Title: MT-ND4, NADH-ubiquinone oxidoreductase chain 4 in Homo sapiens (entries 1 to 207 of 414)

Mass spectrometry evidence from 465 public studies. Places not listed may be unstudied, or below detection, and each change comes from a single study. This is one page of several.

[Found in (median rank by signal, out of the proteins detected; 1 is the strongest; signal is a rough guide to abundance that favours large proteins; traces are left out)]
- OV231 cells  rank 390 of 7200 (1 study)
- interventricular septum  rank 400 of 5400 (1 study)
- myocardium  rank 310 of 2800 (1 study)
- soleus muscle  rank 530 of 4700 (2 studies, 460 to 600)
- Merkel cell carcinoma xenograft tumor (Homo sapiens with Mus musculus)  rank 820 of 11000 (1 study)
- heart  rank 520 of 4200 (3 studies, 250 to 530)
- left ventricle  rank 600 of 5300 (4 studies, 180 to 820)
- temporal cortex  rank 630 of 4800 (2 studies, 590 to 680)
- limbal epithelial stem cells  rank 670 of 4100 (1 study)
- substantia nigra  rank 730 of 4800 (3 studies, 490 to 1500)
- anterior lens capsule  rank 780 of 5500 (1 study)
- right atrial appendage  rank 670 of 3900 (1 study)
- adrenal gland  rank 930 of 6900 (2 studies, 610 to 1200)
- olfactory bulb  rank 670 of 3300 (1 study)
- skeletal muscle fibers  rank 580 of 2400 (3 studies, 480 to 580)
- T-REx-293 cells  rank 1200 of 8900 (1 study)
- vertebra bone marrow  rank 980 of 5400 (1 study)
- heart left ventricle  rank 1000 of 5500 (3 studies, 390 to 4200)
- skeletal muscle  rank 730 of 2600 (10 studies, middle half 460 to 850)
- OV81.2 cells  rank 1200 of 7200 (1 study)
- kidney cortex  rank 1000 of 4600 (2 studies, 810 to 1200)
- hippocampus  rank 1100 of 5300 (1 study)
- cerebral cortex  rank 1000 of 4600 (4 studies, 730 to 4000)
- CA1 region of hippocampus  rank 1200 of 5300 (1 study)
- right ventricle myocardium  rank 860 of 2600 (1 study)
- type 1 skeletal muscle fibers  rank 730 of 1900 (1 study)
- mammary xenograft tumor (Homo sapiens with Mus musculus)  rank 1500 of 8100 (1 study)
- perirhinal cortex  rank 1200 of 4900 (1 study)
- PSN1 cells  rank 1600 of 8900 (1 study)
- olfactory mucosa  rank 1100 of 3300 (1 study)
- KM12 cells  rank 1500 of 6700 (1 study)
- type 2 skeletal muscle fibers  rank 820 of 1900 (1 study)
- H460 cells  rank 1500 of 6500 (1 study)
- pelvis bone marrow  rank 1400 of 5500 (1 study)
- entorhinal cortex  rank 1400 of 4800 (1 study)
- pelvis  rank 1500 of 5400 (1 study)
- colon  rank 1300 of 4400 (3 studies, 430 to 1500)
- glioma stem cells  rank 1700 of 7000 (1 study)
- LS174T cells  rank 1600 of 6000 (1 study)
- colorectal cancer organoids  rank 1700 of 6400 (1 study)
- MEG-01 cells  rank 1800 of 7300 (2 studies, 1600 to 2100)
- CD8+ T cell clones  rank 1200 of 2800 (1 study)
- Purkinje cells  rank 1300 of 3400 (1 study)
- pancreatic stroma  rank 1000 of 2000 (1 study)
- dentate gyrus  rank 1600 of 4900 (1 study)
- HEK293 Flp-In cells  rank 2100 of 8400 (1 study)
- duodenum  rank 780 of 1200 (1 study)
- thoracic aorta  rank 1900 of 6800 (1 study)
- BE(2)-C cells  rank 2000 of 7400 (1 study)
- iPSC-derived astrocytes  rank 1900 of 6900 (2 studies, 1600 to 2200)
- intestinal organoid monolayers (Homo sapiens with microbial community)  rank 1900 of 6300 (1 study)
- HepaRG cells  rank 1200 of 2400 (1 study)
- PEO1 cells  rank 1900 of 6300 (1 study)
- left ventricle myocardium  rank 1300 of 2700 (2 studies, 750 to 1800)
- H1299 cells  rank 2100 of 7500 (2 studies, 950 to 3300)
- kidney  rank 1500 of 3900 (3 studies, 1300 to 1700)
- brain  rank 1700 of 4900 (4 studies, 1300 to 2700)
- paraganglioma  rank 1500 of 3500 (1 study)
- OVCAR-3 cells  rank 2300 of 8700 (2 studies, 750 to 3900)
- iPSC-derived cardiomyocytes  rank 2000 of 6300 (4 studies, 780 to 6300)
- sperm  rank 1800 of 5000 (3 studies, 1600 to 2900)
- cultured adipocytes  rank 2000 of 6000 (1 study)
- AML cells  rank 1900 of 5400 (2 studies, 1600 to 2200)
- bile duct  rank 1800 of 4600 (1 study)
- monocytes  rank 1400 of 2800 (1 study)
- monocytes (Homo sapiens with Zika virus)  rank 1400 of 2800 (1 study)
- PC-3 cells  rank 2300 of 6900 (5 studies, 2200 to 5700)
- CD8+ CAR-T cells  rank 2200 of 6400 (1 study)
- premotor cortex  rank 1700 of 3700 (1 study)
- QH cells  rank 1600 of 3500 (1 study)
- skull bone marrow  rank 1800 of 4300 (1 study)
- pancreatic islets  rank 2400 of 6900 (1 study)
- skin tumor  rank 2300 of 6500 (1 study)
- 3D bone model  rank 1700 of 3300 (1 study)
- prostate cancer cells  rank 2700 of 8400 (2 studies, 2600 to 2800)
- CD4+ CAR-T cells  rank 2100 of 5100 (1 study)
- iPSC-derived neurons  rank 2400 of 6800 (4 studies, 2100 to 2900)
- hippocampal graft (Homo sapiens with Mus musculus)  rank 2600 of 7600 (1 study)
- frontal cortex  rank 1700 of 3300 (1 study)
- hepatocytes  rank 1800 of 3800 (6 studies, 1500 to 2200)
- prostate cancer organoids  rank 2500 of 7100 (1 study)
- AC16 cells  rank 2400 of 6500 (2 studies, 1900 to 2800)
- kidney endothelial cells  rank 2700 of 8500 (1 study)
- amniotic fluid cells  rank 1500 of 2700 (1 study)
- hepatocyte spheroids  rank 1700 of 3400 (2 studies, 1600 to 1800)
- K562 cells  rank 2500 of 7100 (9 studies, middle half 2100 to 3500)
- exocrine pancreas  rank 2300 of 5800 (2 studies)
- intermediate monocytes  rank 1900 of 4100 (1 study)
- colon mucosa  rank 2000 of 4600 (2 studies, 1700 to 2400)
- HMy2.C1R cells  rank 2600 of 7700 (1 study)
- dermal fibroblasts  rank 2400 of 6100 (4 studies, 1800 to 4200)
- A549 cells (Homo sapiens with Human adenovirus C serotype 5)  rank 2300 of 5600 (1 study)
- cerebellum  rank 1900 of 3700 (3 studies, 500 to 2000)
- mobilized peripheral blood CD34+ cells  rank 2800 of 8300 (1 study)
- hepatocyte-like cells  rank 1800 of 3300 (1 study)
- glioblastoma  rank 2800 of 8300 (2 studies, 2000 to 3600)
- mesenchymal stem cells  rank 1600 of 2700 (1 study)
- EBC-1 cells  rank 2600 of 7100 (1 study)
- VCaP cells  rank 2500 of 6300 (2 studies, 2400 to 2600)
- fibroblasts  rank 2100 of 4700 (3 studies, 2100 to 5100)
- liver  rank 2200 of 4800 (14 studies, middle half 1800 to 2400)
- CD4+ T cells  rank 2700 of 7700 (1 study)
- iPSC-derived dopaminergic neurons  rank 2900 of 8800 (1 study)
- granulosa cells  rank 2300 of 5200 (2 studies, 1700 to 2900)
- SK-N-BE(2) cells  rank 2600 of 6600 (2 studies, 1600 to 3600)
- cultured cancer cells  rank 2900 of 8300 (1 study)
- cardiac organoids  rank 2300 of 5000 (2 studies, 1500 to 3100)
- lung endothelial cells  rank 3000 of 8500 (1 study)
- pancreatic duct-like organoids  rank 2100 of 4200 (1 study)
- NCI-H660 cells  rank 3200 of 9500 (1 study)
- liver metastasis  rank 2700 of 7000 (1 study)
- HEK293 cells  rank 2800 of 7300 (19 studies, middle half 2000 to 3400)
- adipocytes  rank 2000 of 3700 (2 studies, 1500 to 2600)
- iPSC-derived macrophages  rank 2700 of 6400 (2 studies, 1300 to 4100)
- cerebral organoids  rank 2700 of 6800 (3 studies, 2000 to 3100)
- SW1463 cells  rank 3100 of 8600 (1 study)
- skin fibroblasts  rank 2200 of 4400 (3 studies, 1600 to 2800)
- neural stem cells  rank 3100 of 8400 (2 studies, 2500 to 3700)
- H441 cells  rank 3000 of 7700 (2 studies, 1800 to 4100)
- microglia  rank 2900 of 7200 (1 study)
- skin organoid epidermis  rank 2900 of 7100 (1 study)
- brainstem  rank 2200 of 4000 (1 study)
- NCI-H2030 cells  rank 2600 of 5600 (2 studies, 2100 to 3100)
- myotubes  rank 2100 of 3700 (2 studies, 1500 to 2600)
- Huh7 cells  rank 2900 of 7400 (7 studies, 1800 to 7600)
- differentiated neural progenitor cells  rank 2700 of 5900 (1 study)
- MV4-11 cells  rank 2900 of 7000 (4 studies, 2200 to 4000)
- liver endothelial cells  rank 3200 of 8400 (1 study)
- SaOS-2 cells  rank 2900 of 7000 (1 study)
- craniopharyngioma  rank 2100 of 3600 (1 study)
- MIA PaCa-2 cells  rank 2900 of 6800 (3 studies, 2200 to 2900)
- A375 cells  rank 3000 of 7000 (4 studies, 2200 to 3700)
- cholangiocytes  rank 3100 of 7500 (1 study)
- blood outgrowth endothelial cells  rank 3300 of 8300 (1 study)
- jejunal enterocytes  rank 2800 of 6200 (1 study)
- HepG2 cells  rank 3100 of 7700 (13 studies, middle half 2400 to 3700)
- THP-1 cells  rank 2800 of 6100 (4 studies, 1300 to 4200)
- LNCaP cells  rank 2900 of 6300 (5 studies, 2500 to 4200)
- meibomian gland carcinoma cells  rank 2300 of 3800 (1 study)
- THP-1 macrophages  rank 2800 of 5500 (3 studies, 2200 to 3300)
- cardiac endothelial cells  rank 3500 of 8400 (1 study)
- germinal vesicle oocytes  rank 2900 of 6000 (1 study)
- muscle-tendon tissue  rank 2100 of 3000 (1 study)
- trophectoderm-like cells  rank 3500 of 8600 (1 study)
- umbilical vein endothelial cells  rank 2900 of 5600 (2 studies, 2600 to 3200)
- occipital artery  rank 2500 of 4200 (1 study)
- vertebra  rank 2900 of 5700 (1 study)
- skin  rank 2800 of 5200 (3 studies, 1400 to 3200)
- skeletal muscle myotubes  rank 2200 of 3300 (1 study)
- primary hepatocytes  rank 2700 of 4900 (3 studies, 1100 to 3200)
- patient-derived tumoroids  rank 3200 of 6600 (1 study)
- brain endothelial cells  rank 3600 of 8500 (1 study)
- T47D cells  rank 3000 of 5700 (4 studies, 1100 to 4100)
- bronchial epithelial cells  rank 2400 of 3700 (1 study)
- HEK293T cells  rank 3400 of 7500 (8 studies, middle half 3200 to 4400)
- ovarian tumor  rank 3500 of 7700 (2 studies, 3400 to 3600)
- induced pluripotent stem cells  rank 3500 of 7800 (4 studies, 2100 to 4700)
- 143B cells  rank 2700 of 4500 (1 study)
- peripheral blood mononuclear cells  rank 3100 of 5900 (2 studies, 3000 to 3100)
- diffuse intrinsic pontine glioma cells  rank 2500 of 3800 (1 study)
- leukemic stem/progenitor cells  rank 3500 of 7800 (1 study)
- lung tumor  rank 3100 of 5900 (2 studies, 2900 to 3300)
- skull  rank 2900 of 5100 (1 study)
- pancreas  rank 3200 of 6300 (2 studies, 3100 to 3300)
- liver sinusoidal endothelial cells  rank 3400 of 6800 (1 study)
- HAP1 cells  rank 3400 of 7100 (3 studies, 2500 to 6000)
- HCT116 cells  rank 3200 of 6100 (10 studies, middle half 2400 to 4500)
- cultured breast cell line  rank 3400 of 6900 (1 study)
- jejunal mucosa  rank 3300 of 6400 (1 study)
- induced neurons  rank 3900 of 8700 (2 studies, 3600 to 4100)
- H4 cells  rank 3000 of 5100 (1 study)
- colorectal adenoma  rank 3000 of 5200 (2 studies, 2600 to 3400)
- A549 cells  rank 3700 of 7700 (8 studies, middle half 3200 to 4300)
- OCI-AML5 cells  rank 3200 of 5900 (1 study)
- BLM cells  rank 3700 of 7700 (1 study)
- HL-60 cells  rank 3100 of 5500 (2 studies, 2600 to 3700)
- stem cell-derived cardiomyocyte aggregates  rank 2600 of 4000 (1 study)
- SW620 cells  rank 3400 of 6500 (1 study)
- A549-ACE2 cells (Homo sapiens with Severe acute respiratory syndrome coronavirus 2)  rank 3100 of 5400 (2 studies, 2600 to 3700)
- BT-474 cells  rank 3700 of 7700 (2 studies, 3400 to 4100)
- transplanted colon organoids  rank 3500 of 6700 (1 study)
- A549-ACE2 cells  rank 3100 of 5400 (2 studies, 2500 to 3800)
- MCF-7 cells  rank 3800 of 7600 (8 studies, middle half 3600 to 4500)
- U2OS cells  rank 3600 of 6800 (4 studies, 2900 to 5800)
- MCF10A cells  rank 3700 of 7200 (5 studies, 2400 to 4900)
- temporal artery  rank 2800 of 4200 (1 study)
- peripheral blood leukemia cells  rank 3200 of 5600 (3 studies, 3200 to 3800)
- exocrine pancreas parenchyma  rank 3300 of 5900 (1 study)
- aortic endothelial cells  rank 4000 of 8600 (1 study)
- EOL-1 cells  rank 3300 of 5900 (1 study)
- NCI-H1975 cells  rank 3900 of 7900 (1 study)
- lung microvascular endothelial cells  rank 3000 of 4600 (1 study)
- MOLM-13 cells  rank 3800 of 7600 (2 studies, 3400 to 4200)
- stem cell-derived islets  rank 3000 of 4700 (1 study)
- DLD-1 cells  rank 4200 of 9300 (2 studies, 4100 to 4400)
- HCT-15 cells  rank 3200 of 5400 (1 study)
- hepatic stellate cells  rank 3500 of 6400 (1 study)
- MDA-MB-231 cells  rank 3400 of 6100 (6 studies, 1600 to 5400)
- PLB-985 cells  rank 3400 of 5900 (1 study)
- SK-BR-3 cells  rank 3300 of 5600 (1 study)
- cortical organoids  rank 3000 of 4700 (2 studies, 1900 to 4200)
- A2780 cells  rank 3900 of 7600 (2 studies, 2600 to 5100)
- Panc 10.05 cells  rank 3300 of 5500 (1 study)
- 22Rv1 cells  rank 3300 of 5600 (4 studies, 2200 to 3800)
- SW480 cells  rank 3900 of 7700 (4 studies, 890 to 5000)
- A431 cells  rank 4000 of 7900 (3 studies, 1300 to 5100)
- Jurkat cells  rank 3900 of 7500 (4 studies, 2800 to 5100)